Title: YCF54 (Protein YCF54, chloroplastic) in Arabidopsis thaliana

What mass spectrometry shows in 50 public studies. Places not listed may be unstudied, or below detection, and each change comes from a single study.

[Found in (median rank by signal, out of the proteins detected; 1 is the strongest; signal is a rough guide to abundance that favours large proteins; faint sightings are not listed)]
rosette: #440 of 3100 (4 studies, 320 to 970)
shoot: #580 of 4400 (5 studies, 460 to 3200)
seedling: #910 of 3800 (17 studies, middle half 640 to 1300)
whole plant: #1100 of 4600 (5 studies, 240 to 1700)
leaf epidermis: #1000 of 3700 (1 study)
leaf: #1100 of 2600 (11 studies, middle half 620 to 1400)
seedling (Arabidopsis thaliana with Actinacidiphila cocklensis): #1100 of 2400 (1 study)
seedling (Arabidopsis thaliana with Actinacidiphila bryophytorum): #1100 of 2400 (1 study)
leaf epidermis (Arabidopsis thaliana with Fusarium graminearum): #1500 of 3600 (1 study)
cell suspension culture: #2600 of 4800 (1 study)

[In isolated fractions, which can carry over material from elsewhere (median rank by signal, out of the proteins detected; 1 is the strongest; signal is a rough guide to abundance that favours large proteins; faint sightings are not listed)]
shoot, thylakoids: #180 of 2600 (1 study)
leaf, thylakoid membranes: #230 of 1100 (3 studies, 180 to 240)

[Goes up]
48 h vs 26 h after imbibition, in seeds of Arabidopsis thaliana Col-0: 3.9x (n=3)
72 h vs 48 h after imbibition, in seeds of Arabidopsis thaliana Col-0: 2.1x (n=3)
imbibed (48 h) vs after-ripened seeds, monosomal fraction, in seeds of Arabidopsis thaliana accession Col-0: 7.3x (n=3)
24 h white light vs 0 h (etiolated), in whole seedlings of Arabidopsis thaliana Col-0 grown 3 days in the dark: 2.7x (n=3)
48 h white light vs 0 h (etiolated), in whole seedlings of Arabidopsis thaliana Col-0 grown 3 days in the dark: 2.8x (n=3)
light-grown vs dark-grown, in Arabidopsis thaliana cell suspension cultures: 2x (n=4)

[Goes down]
combined high light and chilling stress (72 h) vs control conditions, in Col-0, in rosette leaves of Arabidopsis thaliana Col-0 plants: 2x (n=3)
ciaf1-1 mutant vs wild type Col-0, in leaves of mature rosette of Arabidopsis thaliana: 1.3x (n=2)
iron deficiency vs control, in rosette leaves of hydroponically grown Arabidopsis thaliana Col-0 plants: 2.1x (n=4)
simultaneous copper and iron deficiency vs control, in rosette leaves of hydroponically grown Arabidopsis thaliana Col-0 plants: 2.5x (n=4)
Cvi-0 vs Col-0, imbibed seeds, monosomal fraction, in seeds of Arabidopsis thaliana accession Cvi-0 vs seeds of Arabidopsis thaliana accession Col-0: 7.5x (n=3)
bpg2 mutant with heterozygous uS10c deletion vs wild type, in 3-day-old Arabidopsis thaliana seedlings: 2.8x (n=3)
rof1 rof2 double mutant vs wild type, both at 22 °C, in rof1 rof2 double mutant Arabidopsis thaliana seedlings vs wild-type Arabidopsis thaliana seedlings: 1.7x (n=3)
lincomycin vs untreated, in Col-0, in 6-day-old Arabidopsis thaliana Col-0 seedlings: 8.2x (n=3)
lincomycin vs untreated, in gun1-102 mutant, in 6-day-old Arabidopsis thaliana gun1-102 mutant seedlings: 8.5x (n=3)
nitrogen starvation vs control with nitrogen, in Arabidopsis thaliana Col-0 plants: 3.2x (n=4)
carbon starvation vs control with carbon, in atg5 knockout, in Arabidopsis thaliana plants: 2.1x (n=4)
nitrogen starvation vs control with nitrogen, in atg5 knockout, in Arabidopsis thaliana plants: 6.7x (n=4)
carbon starvation vs control with carbon, in atg7 knockout, in Arabidopsis thaliana plants: 2.2x (n=4); this study has 3 more such comparisons